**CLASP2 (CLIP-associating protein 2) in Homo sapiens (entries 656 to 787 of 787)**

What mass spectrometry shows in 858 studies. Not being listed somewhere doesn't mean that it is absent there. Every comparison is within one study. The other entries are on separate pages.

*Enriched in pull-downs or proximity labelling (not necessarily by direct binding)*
* Kv1.3-TurboID fusion pull-down vs non-TurboID control pull-down, in streptavidin pull-downs of biotinylated proteins from human Jurkat T cells: quantified only in Kv1.3-TurboID (n=3)
* APEX2-CCNF biotinylation with biotin-phenol vs without biotin-phenol, in streptavidin pull-downs from human SH-SY5Y cells stably expressing myc-APEX2-CCNF: quantified only in with biotin-phenol (n=3)

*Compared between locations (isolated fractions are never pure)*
* nucleus vs cytosol, resting cells, in Homo sapiens CD4+ T cells: 2.1-fold lower (n=3)
* membrane/organelle fraction vs cytosol, resting cells, in Homo sapiens CD4+ T cells: 2.5-fold lower (n=3)
* isolated cerebral vessels vs bulk cortical tissue, in cortical brain tissue of healthy adult humans: 5.8-fold lower (n=4)
* cortical plate vs ventricular zone, in microdissected layers of human developing neocortex: 2.6-fold higher (n=4, technical repeats)
* HCT116 vs HCT15 cells, both with BSA vehicle, in Homo sapiens: 2.2-fold lower (n=6)
* nuclear fraction vs cytoplasmic fraction, in Homo sapiens HEK293F cells: 1.5-fold lower (n=4)
* microsomes vs cell lysate, in human HEK293T cells expressing cleavable epitope-tagged REEP5: 1.5-fold lower (n=3)
* microsomes vs cell lysate, in human HEK293T cells expressing cleavable epitope-tagged SEC61b: 1.6-fold lower (n=3)
* HT-29 cells vs iPSCs, in Homo sapiens: 1.7-fold lower (n=3)
* hiPS cells vs HEK293 cells, both carrying inducible KRAB-dCas9, in Homo sapiens: 2.5-fold lower (n=3)
* neurites vs somata, wild-type ZNF804A, in Homo sapiens iPSC-derived cortical neurons: 2-fold higher (n=5)
* hSYN1::dTomato+ neurons vs SOX2::EGFP+ progenitors at day 40, in Homo sapiens: 2-fold higher (n=3)
* hSYN1::dTomato+ neurons vs SOX2::EGFP+ progenitors at day 60, in Homo sapiens: 1.6-fold higher (n=3)
* hSYN1::dTomato+ neurons vs SOX2::EGFP+ progenitors at day 90, in Homo sapiens: 1.3-fold higher (n=3)
* hSYN1::dTomato+ neurons vs SOX2::EGFP+ progenitors at day 120, in Homo sapiens: 1.4-fold higher (n=3)
* fibroblast-like synoviocytes vs mesenchymal stromal cells, in Homo sapiens: 1.6-fold lower (n=5)

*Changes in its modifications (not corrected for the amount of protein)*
* S1012 phosphorylation (O75122): Salmonella infection (30 min) vs uninfected, in human HCT116 cells: 1.9-fold lower (n=3)
* S1013 phosphorylation (O75122): LB-100 (4 µM, 12 h) vs untreated, in human SW-480 colorectal adenocarcinoma cells: 2.2-fold higher (n=4)
* S1029 phosphorylation (O75122): 30 min anti-IgM stimulation vs unstimulated, both with DMSO solvent, in human BL-2 Burkitt lymphoma cells: 1.5-fold higher (n=2)
* S1029 phosphorylation (O75122): CRP-XL (10 µg/ml, 5 min) vs resting, in washed blood platelets from healthy adult volunteers: 5-fold higher (n=5)
* S1029 phosphorylation (O75122): 10% serum (10 min) vs untreated, in human cardiac myocytes (HCM) in culture: 18-fold higher (n=4)
* S1029 phosphorylation (O75122): 10% serum (10 min) vs untreated, in human DLD-1 cells: 5.2-fold higher (n=4)
* S1029 phosphorylation (O75122): MRTX1257 (72 h) vs DMSO, in human NCI-H358 lung cancer cells: 1.4-fold lower (n=4)
* S1029 phosphorylation (O75122): 10% serum (10 min) vs untreated, in human HaCaT cells: 3-fold higher (n=4)
* S1029 phosphorylation (O75122): calcium ionophore-derived EVs (30 min) vs PBS, in human HMEC-1 microvascular endothelial cells: 1.8-fold lower (n=3)
* S1029 phosphorylation (O75122): MRTX1257 (24 h) vs DMSO, in human MIA PaCa-2 pancreatic cancer cells: 1.4-fold lower (n=4)
* S1029 phosphorylation (O75122): kinase-dead DYRK1A(K188R)-SFB vs wild-type DYRK1A-SFB overexpression, in human RPE-1 retinal pigment epithelial cells: 1.3-fold higher (n=4)
* S1029 phosphorylation (O75122): additional 10% serum (10 min) vs untreated, in human SU-DHL-4 cells: 4.7-fold higher (n=4)
* S1029 phosphorylation (O75122): 10 µM ALGERNON (72 h) vs untreated, in human U251 glioblastoma cells: 1.8-fold higher (n=4)
* S1053 phosphorylation (O75122): okadaic acid vs untreated, in human retinal pigment epithelial cells: 3.4-fold higher (n=3)
* S313 phosphorylation (O75122): 10% serum (10 min) vs untreated, in human cardiac myocytes (HCM) in culture: 1.8-fold lower (n=4)
* S313 phosphorylation (O75122): activation for 6 h vs unstimulated, in human Jurkat T cells: 3.1-fold lower (n=3)
* S313 phosphorylation (O75122): 10% serum (10 min) vs untreated, in human ML-1 cells: 1.7-fold lower (n=4)
* S320 phosphorylation (O75122): brigatinib (2.5 µM, 24 h) vs untreated, in human OVCAR-8 ovarian cancer cells: 1.5-fold lower (n=3)
* S327 phosphorylation (O75122): MRTX1257 (24 h) vs DMSO, in human NCI-H358 lung cancer cells: 1.4-fold lower (n=4)
* S327 phosphorylation (O75122): MRTX1257 (72 h) vs DMSO, in human NCI-H358 lung cancer cells: 1.4-fold lower (n=4)
* S327 phosphorylation (O75122): okadaic acid vs untreated, in human retinal pigment epithelial cells: 2.8-fold lower (n=3)
* S327 phosphorylation (O75122): 8 days vs 0 min of differentiation, in human pluripotent stem cells differentiating into cerebral organoids: 2-fold higher (n=4)
* S359 and/or S364 phosphorylation (O75122): DYRK1A(WT)-SFB overexpression vs parental, in human RPE-1 retinal pigment epithelial cells: 2.6-fold lower (n=4)
* S359 and/or S364 phosphorylation (O75122): kinase-dead DYRK1A(K188R)-SFB vs wild-type DYRK1A-SFB overexpression, in human RPE-1 retinal pigment epithelial cells: 1.9-fold higher (n=4)
* S360 phosphorylation (O75122): SARS-CoV-2 infection (24 h) vs mock, in human A549-ACE2 cells: 2.6-fold lower (n=3)
* S360 phosphorylation (O75122): 30 min anti-IgM stimulation vs unstimulated, both with DMSO solvent, in human BL-2 Burkitt lymphoma cells: 1.5-fold higher (n=2)
* S360 phosphorylation (O75122): 10% serum (10 min) vs untreated, in human cardiac myocytes (HCM) in culture: 2.2-fold lower (n=4)
* S360 phosphorylation (O75122): Prostetin (250 nM, 1 h) vs DMSO, both stimulated with bFGF, in human D425 medulloblastoma cells: 2.1-fold lower (n=3)
* S360 phosphorylation (O75122): orthochromatic stage vs polychromatophilic stage, in FACS-sorted erythroid cells from in vitro differentiation of human CD34+ hematopoietic stem and progenitor cells: 3-fold lower (n=4)
* S360 phosphorylation (O75122): Salmonella infection (30 min) vs uninfected, in human HCT116 cells: 2-fold lower (n=3)
* S360 phosphorylation (O75122): Salmonella infection for 2 h vs 30 min, in human HCT116 cells: 1.7-fold higher (n=3)
* S360 phosphorylation (O75122): activation for 6 h vs unstimulated, in human Jurkat T cells: 2.1-fold lower (n=3)
* S360 phosphorylation (O75122): activation for 18 h vs unstimulated, in human Jurkat T cells: 1.7-fold lower (n=3)
* S360 phosphorylation (O75122): MRTX1257 (24 h) vs DMSO, in human MIA PaCa-2 pancreatic cancer cells: 1.3-fold higher (n=4)
* S360 phosphorylation (O75122): copanlisib plus subasumstat (24 h) vs vehicle control (24 h), in human pancreatic ductal adenocarcinoma cells: 1.8-fold higher (n=3)
* S360 phosphorylation (O75122): okadaic acid vs untreated, in human retinal pigment epithelial cells: 2.1-fold higher (n=3)
* S360 phosphorylation (O75122): DYRK1B-SFB overexpression (doxycycline, 36 h) vs DYRK1B control line, in human RPE1 epithelial cells: 1.3-fold lower (n=2)
* S360 phosphorylation (O75122): SCF (30 min) vs untreated, in human skin-derived mast cells cultured from skin: 3.2-fold lower (n=3)
* S360 phosphorylation (O75122): SCF (30 min) vs untreated, in human skin-derived mast cells cultured from foreskin tissue: 3.2-fold lower (n=3)
* S360 phosphorylation (O75122): hypoxia and glucose deprivation vs normoxia and glucose-replete, in human T24 bladder cancer cells: 2-fold lower (n=3)
* S360 phosphorylation (O75122): 10 µM ALGERNON (72 h) vs untreated, in human U251 glioblastoma cells: 1.5-fold lower (n=4)
* S360 and/or S364 phosphorylation (O75122): insulin (10 nM, 15 min) vs unstimulated, in human SH-SY5Y neuroblastoma cells, serum-starved for 4 h: 1.8-fold lower (n=5)
* S360 and/or S364 phosphorylation (O75122): IGF-1 (10 nM, 15 min) vs unstimulated, in human SH-SY5Y neuroblastoma cells, serum-starved for 4 h: 1.7-fold lower (n=6)
* S360 and/or S364 phosphorylation (O75122): 1Ins analog (10 nM, 15 min) vs unstimulated, in human SH-SY5Y neuroblastoma cells, serum-starved for 4 h: 1.9-fold lower (n=6)
* S364 phosphorylation (O75122): SARS-CoV-2 infection (24 h) vs mock, in human A549-ACE2 cells: 2.2-fold lower (n=3)
* S364 phosphorylation (O75122): okadaic acid vs untreated, in human retinal pigment epithelial cells: 2.4-fold higher (n=3)
* S364 phosphorylation (O75122): 10 µM ALGERNON (72 h) vs untreated, in human U251 glioblastoma cells: 1.6-fold lower (n=4)
* S370 phosphorylation (O75122): CT45 siRNA vs control siRNA, carboplatin, in human 59M ovarian cancer cells: 1.7-fold lower (n=4)
* S370 phosphorylation (O75122): CRP-XL (10 µg/ml, 5 min) vs resting, in washed blood platelets from healthy adult volunteers: 1.5-fold lower (n=5)
* S370 phosphorylation (O75122): MRTX1257 (72 h) vs DMSO, in human NCI-H358 lung cancer cells: 1.4-fold lower (n=4)
* S370 phosphorylation (O75122): MRTX1257 (24 h) vs DMSO, in human MIA PaCa-2 pancreatic cancer cells: 1.4-fold higher (n=4)
* S370 phosphorylation (O75122): vvDD-IL2 vaccinia virus infection vs mock, in human PANC-1 pancreatic carcinoma cells: 1.4-fold lower (n=4)
* S370 phosphorylation (O75122): DYRK1A(WT)-SFB overexpression vs parental, in human RPE-1 retinal pigment epithelial cells: 1.7-fold lower (n=4)
* S370 phosphorylation (O75122): differentiated adipocytes (solvent) vs preadipocytes, in differentiated human SGBS adipocytes at day 12 vs human SGBS preadipocytes: 2.5-fold higher (n=4)
* S389 phosphorylation (O75122): 30 min anti-IgM stimulation vs unstimulated, both with DMSO solvent, in human BL-2 Burkitt lymphoma cells: 1.3-fold higher (n=2)
* S389 phosphorylation (O75122): copanlisib plus subasumstat (24 h) vs vehicle control (24 h), in human pancreatic ductal adenocarcinoma cells: 2.3-fold higher (n=3)
* S430 phosphorylation (O75122): 10% serum (10 min) vs untreated, in human cardiac myocytes (HCM) in culture: 24-fold higher (n=4)
* S430 phosphorylation (O75122): Prostetin (250 nM, 1 h) vs DMSO, both stimulated with bFGF, in human D425 medulloblastoma cells: 1.5-fold lower (n=3)
* S430 phosphorylation (O75122): 10% serum (10 min) vs untreated, in human DLD-1 cells: 3-fold higher (n=4)
* S430 phosphorylation (O75122): vvDD-IL2 vaccinia virus infection vs mock, in human PANC-1 pancreatic carcinoma cells: 1.3-fold higher (n=4)
* S430 phosphorylation (O75122): 4 days vs 0 min of differentiation, in human pluripotent stem cells differentiating into cerebral organoids: 1.4-fold higher (n=4)
* S455 phosphorylation (O75122): 10% serum (10 min) vs untreated, in human HaCaT cells: 26-fold higher (n=4)
* S455 phosphorylation (O75122): cisplatin for 24 h vs untreated, V5-CT45 cells, in human OVCAR5 ovarian cancer cells: 2.9-fold higher (n=4)
* S455 phosphorylation (O75122): DYRK1A(WT)-SFB overexpression vs parental, in human RPE-1 retinal pigment epithelial cells: 1.5-fold lower (n=4)
* S455 phosphorylation (O75122): kinase-dead DYRK1A(K188R)-SFB vs wild-type DYRK1A-SFB overexpression, in human RPE-1 retinal pigment epithelial cells: 1.6-fold higher (n=4)
* S459 phosphorylation (O75122): DYRK1B-SFB overexpression (doxycycline, 36 h) vs DYRK1B control line, in human RPE1 epithelial cells: 1.8-fold higher (n=2)
* S459 phosphorylation (O75122): DYRK1A(WT)-SFB overexpression vs parental, in human RPE-1 retinal pigment epithelial cells: 1.8-fold lower (n=4)
* S459 phosphorylation (O75122): kinase-dead DYRK1A(K188R)-SFB vs wild-type DYRK1A-SFB overexpression, in human RPE-1 retinal pigment epithelial cells: 1.8-fold higher (n=4)
* S461 phosphorylation (O75122): vvDD-IL2 vaccinia virus infection vs mock, in human PANC-1 pancreatic carcinoma cells: 1.7-fold lower (n=4)
* S463 phosphorylation (O75122): CT45 siRNA vs control siRNA, untreated, in human 59M ovarian cancer cells: 1.9-fold higher (n=4)
* S499 and/or S503 and/or S507 phosphorylation (O75122): USP7 inhibitor (2 h) vs untreated, in human retinal pigment epithelial cells: 2-fold lower (n=3)
* S503 and/or S507 phosphorylation (O75122): CT45 siRNA vs control siRNA, untreated, in human 59M ovarian cancer cells: 2-fold higher (n=4)
* S503 and/or S507 phosphorylation (O75122): CT45 siRNA vs control siRNA, carboplatin, in human 59M ovarian cancer cells: 2-fold higher (n=4)
* S503 and/or S507 phosphorylation (O75122): DYRK1A(WT)-SFB overexpression vs parental, in human RPE-1 retinal pigment epithelial cells: 1.9-fold higher (n=4)
* S503 and/or S507 phosphorylation (O75122): kinase-dead DYRK1A(K188R)-SFB vs wild-type DYRK1A-SFB overexpression, in human RPE-1 retinal pigment epithelial cells: 3-fold lower (n=4)
* S525 phosphorylation (O75122): activation for 6 h vs unstimulated, in human Jurkat T cells: 1.7-fold lower (n=3)
* S525 phosphorylation (O75122): cisplatin for 24 h vs untreated, V5 control cells, in human OVCAR5 ovarian cancer cells: 2.1-fold higher (n=4)
* S525 phosphorylation (O75122): cisplatin for 24 h vs untreated, V5-CT45 cells, in human OVCAR5 ovarian cancer cells: 3-fold higher (n=4)
* S529 phosphorylation (O75122): DYRK1B-SFB overexpression (doxycycline, 36 h) vs DYRK1B control line, in human RPE1 epithelial cells: 2.4-fold lower (n=2)
* S536 and/or T540 and/or S541 phosphorylation (O75122): USP7 inhibitor (2 h) vs untreated, in human retinal pigment epithelial cells: 1.5-fold higher (n=3)
* S536 and/or T540 and/or S541 phosphorylation (O75122): USP7 inhibitor (4 h) vs untreated, in human retinal pigment epithelial cells: 1.6-fold higher (n=2)
* S536 and/or T540 and/or S541 phosphorylation (O75122): okadaic acid vs untreated, in human retinal pigment epithelial cells: 1.9-fold higher (n=3)
* S585 phosphorylation (O75122): 10% serum (10 min) vs untreated, in human cardiac myocytes (HCM) in culture: 1.5-fold lower (n=4)
* S585 phosphorylation (O75122): 10% serum (10 min) vs untreated, in human ML-1 cells: 1.8-fold lower (n=4)
* S585 phosphorylation (O75122): 8 days vs 0 min of differentiation, in human pluripotent stem cells differentiating into cerebral organoids: 1.5-fold higher (n=4)
* S596 phosphorylation (O75122): CT45 siRNA vs control siRNA, untreated, in human 59M ovarian cancer cells: 1.7-fold lower (n=4)
* S596 phosphorylation (O75122): CRP-XL (10 µg/ml, 5 min) vs resting, in washed blood platelets from healthy adult volunteers: 1.5-fold lower (n=5)
* S596 phosphorylation (O75122): prostaglandin E2 vs untreated, in human primary CD8+ T cells: 2.1-fold lower (n=5)
* S596 phosphorylation (O75122): MRTX1257 (72 h) vs DMSO, in human NCI-H358 lung cancer cells: 1.4-fold lower (n=4)
* S596 phosphorylation (O75122): 10% serum (10 min) vs untreated, in human HaCaT cells: 1.5-fold lower (n=4)
* S596 phosphorylation (O75122): activation for 6 h vs unstimulated, in human Jurkat T cells: 1.6-fold lower (n=3)
* S596 phosphorylation (O75122): vvDD-IL2 vaccinia virus infection vs mock, in human PANC-1 pancreatic carcinoma cells: 1.4-fold lower (n=4)
* S596 phosphorylation (O75122): USP7 inhibitor (2 h) vs untreated, in human retinal pigment epithelial cells: 1.5-fold higher (n=3)
* S596 phosphorylation (O75122): USP7 inhibitor (4 h) vs untreated, in human retinal pigment epithelial cells: 2.4-fold higher (n=2)
* S596 phosphorylation (O75122): okadaic acid vs untreated, in human retinal pigment epithelial cells: 3.8-fold higher (n=3)
* S596 phosphorylation (O75122): 2 µM rosiglitazone vs solvent control, in differentiated human SGBS adipocytes at day 12: 2.7-fold higher (n=4)
* S596 phosphorylation (O75122): additional 10% serum (10 min) vs untreated, in human SU-DHL-4 cells: 1.6-fold higher (n=4)
* S8 phosphorylation (O75122): 10% serum (10 min) vs untreated, in human cardiac myocytes (HCM) in culture: 2-fold higher (n=4)
* S8 phosphorylation (O75122): 10% serum (10 min) vs untreated, in human DLD-1 cells: 2.3-fold higher (n=4)
* S8 phosphorylation (O75122): 10% serum (10 min) vs untreated, in human HaCaT cells: 12-fold higher (n=4)
* S8 phosphorylation (O75122): cisplatin for 24 h vs untreated, V5-CT45 cells, in human OVCAR5 ovarian cancer cells: 1.5-fold higher (n=4)
* S8 phosphorylation (O75122): additional 10% serum (10 min) vs untreated, in human SU-DHL-4 cells: 4.3-fold higher (n=4)
* S892 phosphorylation (O75122): SCF (30 min) vs untreated, in human skin-derived mast cells cultured from skin: quantified only in SCF 30 min (n=3)
* S892 phosphorylation (O75122): SCF (30 min) vs untreated, in human skin-derived mast cells cultured from foreskin tissue: quantified only in SCF 30 min (n=3)
* S952 phosphorylation (O75122): 30 min anti-IgM stimulation vs unstimulated, both with DMSO solvent, in human BL-2 Burkitt lymphoma cells: 1.4-fold higher (n=2)
* S952 phosphorylation (O75122): cisplatin for 24 h vs untreated, V5-CT45 cells, in human OVCAR5 ovarian cancer cells: quantified only in CT45 cisplatin 24h (n=4)
* S952 phosphorylation (O75122): okadaic acid vs untreated, in human retinal pigment epithelial cells: 1.9-fold higher (n=3)
* S952 and/or S955 phosphorylation (O75122): CT45 siRNA vs control siRNA, untreated, in human 59M ovarian cancer cells: 3.3-fold higher (n=4)
* S955 phosphorylation (O75122): cisplatin for 24 h vs untreated, V5-CT45 cells, in human OVCAR5 ovarian cancer cells: quantified only in CT45 cisplatin 24h (n=4)
* S955 phosphorylation (O75122): 2 µM rosiglitazone vs solvent control, in differentiated human SGBS adipocytes at day 12: 1.5-fold higher (n=4)
* S955 phosphorylation (O75122): differentiated adipocytes (solvent) vs preadipocytes, in differentiated human SGBS adipocytes at day 12 vs human SGBS preadipocytes: 1.8-fold higher (n=4)
* S994 phosphorylation (O75122): USP7 inhibitor (4 h) vs untreated, in human retinal pigment epithelial cells: 1.6-fold higher (n=2)
* S994 phosphorylation (O75122): okadaic acid vs untreated, in human retinal pigment epithelial cells: 2-fold higher (n=3)
* T594 phosphorylation (O75122): cisplatin for 24 h vs untreated, V5-CT45 cells, in human OVCAR5 ovarian cancer cells: 1.8-fold lower (n=4)